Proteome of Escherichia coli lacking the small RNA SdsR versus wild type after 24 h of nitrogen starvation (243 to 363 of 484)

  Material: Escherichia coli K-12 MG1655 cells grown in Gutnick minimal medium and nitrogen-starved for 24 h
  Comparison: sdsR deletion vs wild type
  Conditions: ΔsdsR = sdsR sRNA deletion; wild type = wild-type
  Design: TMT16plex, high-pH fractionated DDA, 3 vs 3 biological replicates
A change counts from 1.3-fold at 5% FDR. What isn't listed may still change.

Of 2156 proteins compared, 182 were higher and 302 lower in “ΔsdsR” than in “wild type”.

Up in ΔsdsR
{"gene": "aphA", "accession": "P0AE22", "protein name": "Class B acid phosphatase", "factor": "1.4-fold", "replicates agreeing": "3/3", "q": 0.0004}
{"gene": "ubiG", "accession": "P17993", "protein name": "Ubiquinone biosynthesis O-methyltransferase", "factor": "1.3-fold", "replicates agreeing": "3/3", "q": 0.0002}
{"gene": "cspE", "accession": "P0A972", "protein name": "Cold shock-like protein CspE", "factor": "1.3-fold", "replicates agreeing": "3/3", "q": 0.01}
{"gene": "yicH", "accession": "P31433", "protein name": "AsmA family protein YicH", "factor": "1.3-fold", "replicates agreeing": "3/3", "q": 0.009}
{"gene": "dnaA", "accession": "P03004", "protein name": "Chromosomal replication initiator protein DnaA", "factor": "1.3-fold", "replicates agreeing": "3/3", "q": 0.002}
{"gene": "csrA", "accession": "P69913", "protein name": "Carbon storage regulator", "factor": "1.3-fold", "replicates agreeing": "3/3", "q": 0.0005}
{"gene": "sanA", "accession": "P0AFY2", "protein name": "Protein SanA", "factor": "1.3-fold", "replicates agreeing": "3/3", "q": 0.0006}
{"gene": "patA", "accession": "P42588", "protein name": "Putrescine aminotransferase", "factor": "1.3-fold", "replicates agreeing": "3/3", "q": 0.007}
{"gene": "panB", "accession": "P31057", "protein name": "3-methyl-2-oxobutanoate hydroxymethyltransferase", "factor": "1.3-fold", "replicates agreeing": "3/3", "q": 0.008}
{"gene": "torT", "accession": "P38683", "protein name": "Periplasmic protein TorT", "factor": "1.3-fold", "replicates agreeing": "3/3", "q": 0.04}
{"gene": "ycjF", "accession": "P0A8R7", "protein name": "UPF0283 membrane protein YcjF", "factor": "1.3-fold", "replicates agreeing": "3/3", "q": 0.006}
{"gene": "focA", "accession": "P0AC23", "protein name": "Formate channel FocA", "factor": "1.3-fold", "replicates agreeing": "3/3", "q": 0.0004}
{"gene": "yafJ", "accession": "Q47147", "protein name": "Putative glutamine amidotransferase YafJ", "factor": "1.3-fold", "replicates agreeing": "3/3", "q": 0.005}
{"gene": "nlpE", "accession": "P40710", "protein name": "Lipoprotein NlpE", "factor": "1.3-fold", "replicates agreeing": "3/3", "q": 0.003}
{"gene": "comR", "accession": "P75952", "protein name": "HTH-type transcriptional repressor ComR", "factor": "1.3-fold", "replicates agreeing": "3/3", "q": 0.0002}
{"gene": "ynaI", "accession": "P0AEB5", "protein name": "Low conductance mechanosensitive channel YnaI", "factor": "1.3-fold", "replicates agreeing": "3/3", "q": 0.0009}
{"gene": "arcA", "accession": "P0A9Q1", "protein name": "Aerobic respiration control protein ArcA", "factor": "1.3-fold", "replicates agreeing": "3/3", "q": 0.0003}
{"gene": "ptrA", "accession": "P05458", "protein name": "Protease 3", "factor": "1.3-fold", "replicates agreeing": "3/3", "q": 0.0007}
{"gene": "yccA", "accession": "P0AAC6", "protein name": "Modulator of FtsH protease YccA", "factor": "1.3-fold", "replicates agreeing": "3/3", "q": 0.0002}
{"gene": "yihI", "accession": "P0A8H6", "protein name": "Der GTPase-activating protein YihI", "factor": "1.3-fold", "replicates agreeing": "3/3", "q": 0.0003}
{"gene": "ptsH", "accession": "P0AA04", "protein name": "Phosphocarrier protein HPr", "factor": "1.3-fold", "replicates agreeing": "3/3", "q": 0.001}
{"gene": "treR", "accession": "P36673", "protein name": "HTH-type transcriptional regulator TreR", "factor": "1.3-fold", "replicates agreeing": "3/3", "q": 0.0002}
{"gene": "acrA", "accession": "P0AE06", "protein name": "Multidrug efflux pump subunit AcrA", "factor": "1.3-fold", "replicates agreeing": "3/3", "q": 0.002}
{"gene": "deoC", "accession": "P0A6L0", "protein name": "Deoxyribose-phosphate aldolase", "factor": "1.3-fold", "replicates agreeing": "3/3", "q": 0.002}
{"gene": "yfeX", "accession": "P76536", "protein name": "Dye-decolorizing peroxidase YfeX", "factor": "1.3-fold", "replicates agreeing": "3/3", "q": 0.0007}
{"gene": "modE", "accession": "P0A9G8", "protein name": "DNA-binding transcriptional dual regulator ModE", "factor": "1.3-fold", "replicates agreeing": "3/3", "q": 0.002}
{"gene": "envC", "accession": "P37690", "protein name": "Murein hydrolase activator EnvC", "factor": "1.3-fold", "replicates agreeing": "3/3", "q": 0.002}
{"gene": "ftsA", "accession": "P0ABH0", "protein name": "Cell division protein FtsA", "factor": "1.3-fold", "replicates agreeing": "3/3", "q": 0.0006}
{"gene": "yhjD", "accession": "P37642", "protein name": "Inner membrane protein YhjD", "factor": "1.3-fold", "replicates agreeing": "3/3", "q": 0.002}
{"gene": "paeA", "accession": "P0AE45", "protein name": "Polyamine export protein", "factor": "1.3-fold", "replicates agreeing": "3/3", "q": 0.009}
{"gene": "yqfB", "accession": "P67603", "protein name": "N(4)-acetylcytidine amidohydrolase", "factor": "1.3-fold", "replicates agreeing": "3/3", "q": 0.0008}
{"gene": "waaP", "accession": "P25741", "protein name": "Lipopolysaccharide core heptose(I) kinase WaaP", "factor": "1.3-fold", "replicates agreeing": "3/3", "q": 0.002}
{"gene": "fadJ", "accession": "P77399", "protein name": "Fatty acid oxidation complex subunit alpha", "factor": "1.3-fold", "replicates agreeing": "3/3", "q": 0.01}
{"gene": "yhbO", "accession": "P45470", "protein name": "Protein/nucleic acid deglycase 2", "factor": "1.3-fold", "replicates agreeing": "3/3", "q": 0.02}
{"gene": "xseA", "accession": "P04994", "protein name": "Exodeoxyribonuclease 7 large subunit", "factor": "1.3-fold", "replicates agreeing": "3/3", "q": 0.0008}
{"gene": "dacC", "accession": "P08506", "protein name": "D-alanyl-D-alanine carboxypeptidase DacC", "factor": "1.3-fold", "replicates agreeing": "3/3", "q": 0.0006}
{"gene": "thiE", "accession": "P30137", "protein name": "Thiamine-phosphate synthase", "factor": "1.3-fold", "replicates agreeing": "3/3", "q": 0.009}
{"gene": "qseC", "accession": "P40719", "protein name": "Sensor protein QseC", "factor": "1.3-fold", "replicates agreeing": "3/3", "q": 0.003}
{"gene": "gltI", "accession": "P37902", "protein name": "Glutamate/aspartate import solute-binding protein", "factor": "1.3-fold", "replicates agreeing": "3/3", "q": 0.0003}
{"gene": "frsA", "accession": "P04335", "protein name": "Esterase FrsA", "factor": "1.3-fold", "replicates agreeing": "3/3", "q": 0.0002}
{"gene": "tcyJ", "accession": "P0AEM9", "protein name": "L-cystine-binding protein TcyJ", "factor": "1.3-fold", "replicates agreeing": "3/3", "q": 0.001}
{"gene": "zapG", "accession": "P0ADW3", "protein name": "Z-ring associated protein G", "factor": "1.3-fold", "replicates agreeing": "3/3", "q": 0.01}
{"gene": "rpoS", "accession": "P13445", "protein name": "RNA polymerase sigma factor RpoS", "factor": "1.3-fold", "replicates agreeing": "3/3", "q": 0.006}
{"gene": "rcsF", "accession": "P69411", "protein name": "Outer membrane lipoprotein RcsF", "factor": "1.3-fold", "replicates agreeing": "3/3", "q": 0.001}
{"gene": "amtB", "accession": "P69681", "protein name": "Ammonium transporter AmtB", "factor": "1.3-fold", "replicates agreeing": "3/3", "q": 0.004}
{"gene": "dppF", "accession": "P37313", "protein name": "Dipeptide transport ATP-binding protein DppF", "factor": "1.3-fold", "replicates agreeing": "3/3", "q": 0.0005}
{"gene": "prlC", "accession": "P27298", "protein name": "Oligopeptidase A", "factor": "1.3-fold", "replicates agreeing": "3/3", "q": 0.001}
{"gene": "fhuC", "accession": "P07821", "protein name": "Iron(3+)-hydroxamate import ATP-binding protein FhuC", "factor": "1.3-fold", "replicates agreeing": "3/3", "q": 0.0003}
{"gene": "fliC", "accession": "P04949", "protein name": "Flagellin", "factor": "1.3-fold", "replicates agreeing": "3/3", "q": 0.005}
{"gene": "creA", "accession": "P0AE91", "protein name": "Protein CreA", "factor": "1.3-fold", "replicates agreeing": "3/3", "q": 0.002}
{"gene": "minE", "accession": "P0A734", "protein name": "Cell division topological specificity factor", "factor": "1.3-fold", "replicates agreeing": "3/3", "q": 0.0006}
{"gene": "dppB", "accession": "P0AEF8", "protein name": "Dipeptide transport system permease protein DppB", "factor": "1.3-fold", "replicates agreeing": "3/3", "q": 0.0004}
{"gene": "glaR", "accession": "P37338", "protein name": "HTH-type transcriptional repressor GlaR", "factor": "1.3-fold", "replicates agreeing": "3/3", "q": 0.0005}
{"gene": "darP", "accession": "P0A8X0", "protein name": "Dual-action ribosomal maturation protein DarP", "factor": "1.3-fold", "replicates agreeing": "3/3", "q": 0.0007}
{"gene": "nanR", "accession": "P0A8W0", "protein name": "HTH-type transcriptional repressor NanR", "factor": "1.3-fold", "replicates agreeing": "3/3", "q": 0.002}
{"gene": "lpxB", "accession": "P10441", "protein name": "Lipid-A-disaccharide synthase", "factor": "1.3-fold", "replicates agreeing": "3/3", "q": 0.002}
{"gene": "lptG", "accession": "P0ADC6", "protein name": "Lipopolysaccharide export system permease protein LptG", "factor": "1.3-fold", "replicates agreeing": "3/3", "q": 0.004}
{"gene": "hrpA", "accession": "P43329", "protein name": "ATP-dependent RNA helicase HrpA", "factor": "1.3-fold", "replicates agreeing": "3/3", "q": 0.0007}
{"gene": "glnP", "accession": "P0AEQ6", "protein name": "Glutamine transport system permease protein GlnP", "factor": "1.3-fold", "replicates agreeing": "3/3", "q": 0.0005}
{"gene": "ribE", "accession": "P61714", "protein name": "6,7-dimethyl-8-ribityllumazine synthase", "factor": "1.3-fold", "replicates agreeing": "3/3", "q": 0.005}

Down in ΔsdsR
{"gene": "ygiW", "protein id": "P0ADU5", "protein": "Protein YgiW", "factor": "1.6-fold", "replicates agreeing": "3/3", "q": 0.002}
{"gene": "yceD", "protein id": "P0AB28", "protein": "Large ribosomal RNA subunit accumulation protein YceD", "factor": "1.6-fold", "replicates agreeing": "3/3", "q": 0.002}
{"gene": "yidA", "protein id": "P0A8Y5", "protein": "Sugar phosphatase YidA", "factor": "1.6-fold", "replicates agreeing": "3/3", "q": "2e-05"}
{"gene": "polB", "protein id": "P21189", "protein": "DNA polymerase II", "factor": "1.6-fold", "replicates agreeing": "3/3", "q": 0.003}
{"gene": "psiF", "protein id": "P0AFM4", "protein": "Phosphate starvation-inducible protein PsiF", "factor": "1.6-fold", "replicates agreeing": "3/3", "q": 0.0003}
{"gene": "radA", "protein id": "P24554", "protein": "DNA repair protein RadA", "factor": "1.6-fold", "replicates agreeing": "3/3", "q": "3e-05"}
{"gene": "trxB", "protein id": "P0A9P4", "protein": "Thioredoxin reductase", "factor": "1.6-fold", "replicates agreeing": "3/3", "q": "3e-05"}
{"gene": "serC", "protein id": "P23721", "protein": "Phosphoserine aminotransferase", "factor": "1.6-fold", "replicates agreeing": "3/3", "q": "3e-05"}
{"gene": "surE", "protein id": "P0A840", "protein": "5'/3'-nucleotidase SurE", "factor": "1.6-fold", "replicates agreeing": "3/3", "q": "3e-05"}
{"gene": "ygiQ", "protein id": "Q46861", "protein": "UPF0313 protein YgiQ", "factor": "1.6-fold", "replicates agreeing": "3/3", "q": 0.0004}
{"gene": "ybiU", "protein id": "P75791", "protein": "Uncharacterized protein YbiU", "factor": "1.5-fold", "replicates agreeing": "3/3", "q": 0.0001}
{"gene": "yeiP", "protein id": "P0A6N8", "protein": "Elongation factor P-like protein", "factor": "1.5-fold", "replicates agreeing": "3/3", "q": 0.002}
{"gene": "dapA", "protein id": "P0A6L2", "protein": "4-hydroxy-tetrahydrodipicolinate synthase", "factor": "1.5-fold", "replicates agreeing": "3/3", "q": "7e-05"}
{"gene": "tam", "protein id": "P76145", "protein": "Trans-aconitate 2-methyltransferase", "factor": "1.5-fold", "replicates agreeing": "3/3", "q": 0.02}
{"gene": "menI", "protein id": "P77781", "protein": "1,4-dihydroxy-2-naphthoyl-CoA hydrolase", "factor": "1.5-fold", "replicates agreeing": "3/3", "q": 0.0003}
{"gene": "gdhA", "protein id": "P00370", "protein": "NADP-specific glutamate dehydrogenase", "factor": "1.5-fold", "replicates agreeing": "3/3", "q": 0.0006}
{"gene": "fabF", "protein id": "P0AAI5", "protein": "3-oxoacyl-[acyl-carrier-protein] synthase 2", "factor": "1.5-fold", "replicates agreeing": "3/3", "q": 0.001}
{"gene": "dnaG", "protein id": "P0ABS5", "protein": "DNA primase", "factor": "1.5-fold", "replicates agreeing": "3/3", "q": 0.002}
{"gene": "hisD", "protein id": "P06988", "protein": "Histidinol dehydrogenase", "factor": "1.5-fold", "replicates agreeing": "3/3", "q": "4e-05"}
{"gene": "menB", "protein id": "P0ABU0", "protein": "1,4-dihydroxy-2-naphthoyl-CoA synthase", "factor": "1.5-fold", "replicates agreeing": "3/3", "q": "3e-05"}
{"gene": "nagK", "protein id": "P75959", "protein": "N-acetyl-D-glucosamine kinase", "factor": "1.5-fold", "replicates agreeing": "3/3", "q": 0.0004}
{"gene": "amyA", "protein id": "P26612", "protein": "Cytoplasmic alpha-amylase", "factor": "1.5-fold", "replicates agreeing": "3/3", "q": 0.0008}
{"gene": "ettA", "protein id": "P0A9W3", "protein": "Energy-dependent translational throttle protein EttA", "factor": "1.5-fold", "replicates agreeing": "3/3", "q": 0.0003}
{"gene": "pfkA", "protein id": "P0A796", "protein": "ATP-dependent 6-phosphofructokinase isozyme 1", "factor": "1.5-fold", "replicates agreeing": "3/3", "q": 0.001}
{"gene": "fucO", "protein id": "P0A9S1", "protein": "Lactaldehyde reductase", "factor": "1.5-fold", "replicates agreeing": "3/3", "q": 0.0001}
{"gene": "garR", "protein id": "P0ABQ2", "protein": "2-hydroxy-3-oxopropionate reductase", "factor": "1.5-fold", "replicates agreeing": "3/3", "q": 0.0001}
{"gene": "acs", "protein id": "P27550", "protein": "Acetyl-coenzyme A synthetase", "factor": "1.5-fold", "replicates agreeing": "3/3", "q": 0.001}
{"gene": "yhbW", "protein id": "P0ADV5", "protein": "Luciferase-like monooxygenase", "factor": "1.5-fold", "replicates agreeing": "3/3", "q": 0.001}
{"gene": "nfsB", "protein id": "P38489", "protein": "Oxygen-insensitive NAD(P)H nitroreductase", "factor": "1.5-fold", "replicates agreeing": "3/3", "q": 0.004}
{"gene": "pfkB", "protein id": "P06999", "protein": "ATP-dependent 6-phosphofructokinase isozyme 2", "factor": "1.5-fold", "replicates agreeing": "3/3", "q": "8e-05"}
{"gene": "queA", "protein id": "P0A7F9", "protein": "S-adenosylmethionine:tRNA ribosyltransferase-isomerase", "factor": "1.5-fold", "replicates agreeing": "3/3", "q": 0.0005}
{"gene": "glmS", "protein id": "P17169", "protein": "Glutamine--fructose-6-phosphate aminotransferase [isomerizing]", "factor": "1.5-fold", "replicates agreeing": "3/3", "q": "3e-05"}
{"gene": "ybjI", "protein id": "P75809", "protein": "5-amino-6-(5-phospho-D-ribitylamino)uracil phosphatase YbjI", "factor": "1.5-fold", "replicates agreeing": "3/3", "q": 0.001}
{"gene": "pyrI", "protein id": "P0A7F3", "protein": "Aspartate carbamoyltransferase regulatory chain", "factor": "1.5-fold", "replicates agreeing": "3/3", "q": "4e-05"}
{"gene": "argB", "protein id": "P0A6C8", "protein": "Acetylglutamate kinase", "factor": "1.5-fold", "replicates agreeing": "3/3", "q": "7e-05"}
{"gene": "yjfP", "protein id": "P39298", "protein": "Esterase YjfP", "factor": "1.5-fold", "replicates agreeing": "3/3", "q": "3e-05"}
{"gene": "tsaD", "protein id": "P05852", "protein": "tRNA N6-adenosine threonylcarbamoyltransferase", "factor": "1.5-fold", "replicates agreeing": "3/3", "q": 0.001}
{"gene": "der", "protein id": "P0A6P5", "protein": "GTPase Der", "factor": "1.5-fold", "replicates agreeing": "3/3", "q": 0.0004}
{"gene": "iaaA", "protein id": "P37595", "protein": "Isoaspartyl peptidase", "factor": "1.5-fold", "replicates agreeing": "3/3", "q": 0.0002}
{"gene": "aceA", "protein id": "P0A9G6", "protein": "Isocitrate lyase", "factor": "1.5-fold", "replicates agreeing": "3/3", "q": 0.0008}
{"gene": "tnaA", "protein id": "P0A853", "protein": "Tryptophanase", "factor": "1.5-fold", "replicates agreeing": "3/3", "q": 0.001}
{"gene": "prmB", "protein id": "P39199", "protein": "Ribosomal protein uL3 glutamine methyltransferase", "factor": "1.5-fold", "replicates agreeing": "3/3", "q": 0.0001}
{"gene": "ilvI", "protein id": "P00893", "protein": "Acetolactate synthase isozyme 3 large subunit", "factor": "1.5-fold", "replicates agreeing": "3/3", "q": "3e-05"}
{"gene": "nudK", "protein id": "P37128", "protein": "GDP-mannose pyrophosphatase", "factor": "1.5-fold", "replicates agreeing": "3/3", "q": 0.0001}
{"gene": "yigL", "protein id": "P27848", "protein": "Pyridoxal phosphate phosphatase YigL", "factor": "1.5-fold", "replicates agreeing": "3/3", "q": 0.0003}
{"gene": "rep", "protein id": "P09980", "protein": "ATP-dependent DNA helicase Rep", "factor": "1.5-fold", "replicates agreeing": "3/3", "q": 0.0006}
{"gene": "glf", "protein id": "P37747", "protein": "UDP-galactopyranose mutase", "factor": "1.5-fold", "replicates agreeing": "3/3", "q": "8e-05"}
{"gene": "dcp", "protein id": "P24171", "protein": "Dipeptidyl carboxypeptidase", "factor": "1.5-fold", "replicates agreeing": "3/3", "q": "8e-05"}
{"gene": "ribC", "protein id": "P0AFU8", "protein": "Riboflavin synthase", "factor": "1.5-fold", "replicates agreeing": "3/3", "q": 0.0001}
{"gene": "suhB", "protein id": "P0ADG4", "protein": "Nus factor SuhB", "factor": "1.5-fold", "replicates agreeing": "3/3", "q": 0.0008}
{"gene": "hisI", "protein id": "P06989", "protein": "Histidine biosynthesis bifunctional protein HisIE", "factor": "1.5-fold", "replicates agreeing": "3/3", "q": 0.0003}
{"gene": "fabA", "protein id": "P0A6Q3", "protein": "3-hydroxydecanoyl-[acyl-carrier-protein] dehydratase", "factor": "1.5-fold", "replicates agreeing": "3/3", "q": 0.004}
{"gene": "garL", "protein id": "P23522", "protein": "5-keto-4-deoxy-D-glucarate aldolase", "factor": "1.5-fold", "replicates agreeing": "3/3", "q": 0.0001}
{"gene": "argD", "protein id": "P18335", "protein": "Acetylornithine/succinyldiaminopimelate aminotransferase", "factor": "1.5-fold", "replicates agreeing": "3/3", "q": "4e-05"}
{"gene": "mdaB", "protein id": "P0AEY5", "protein": "NADPH:quinone oxidoreductase MdaB", "factor": "1.5-fold", "replicates agreeing": "3/3", "q": 0.0002}
{"gene": "speA", "protein id": "P21170", "protein": "Biosynthetic arginine decarboxylase", "factor": "1.5-fold", "replicates agreeing": "3/3", "q": 0.0007}
{"gene": "nudE", "protein id": "P45799", "protein": "ADP compounds hydrolase NudE", "factor": "1.5-fold", "replicates agreeing": "3/3", "q": 0.0001}
{"gene": "fmt", "protein id": "P23882", "protein": "Methionyl-tRNA formyltransferase", "factor": "1.5-fold", "replicates agreeing": "3/3", "q": 0.001}
{"gene": "garK", "protein id": "P23524", "protein": "Glycerate 2-kinase", "factor": "1.5-fold", "replicates agreeing": "3/3", "q": 0.0003}
{"gene": "yeeY", "protein id": "P76369", "protein": "Uncharacterized HTH-type transcriptional regulator YeeY", "factor": "1.5-fold", "replicates agreeing": "3/3", "q": 0.0003}
{"gene": "astD", "protein id": "P76217", "protein": "N-succinylglutamate 5-semialdehyde dehydrogenase", "factor": "1.5-fold", "replicates agreeing": "3/3", "q": "4e-05"}